# Ppc1C, Phosphoenolpyruvate carboxylase, Zea mays [Q9SAZ6]

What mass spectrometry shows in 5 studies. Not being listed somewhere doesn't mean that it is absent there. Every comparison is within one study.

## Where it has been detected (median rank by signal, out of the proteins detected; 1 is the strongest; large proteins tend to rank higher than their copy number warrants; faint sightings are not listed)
- root  rank 150 of 1600 (2 studies, 63 to 230)
- root (Zea mays with Herbaspirillum seropedicae)  rank 210 of 1000 (1 study)
- leaf  rank 460 of 1200 (1 study)
- embryo  rank 550 of 1700 (1 study)

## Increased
- SLB-resistant line L66 vs susceptible line L51, 4 days after B. maydis inoculation — leaves of popcorn (Zea mays) inbred plants at V4 stage inoculated with Bipolaris maydis — quantified only in resistant 4 days (n=3)

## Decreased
- callus induced from immature embryo (one month) vs immature embryo — callus induced in culture from immature zygotic embryos of maize Tuxpeño VS-535 vs immature zygotic embryos of maize Tuxpeño VS-535 — 2.2x (n=3)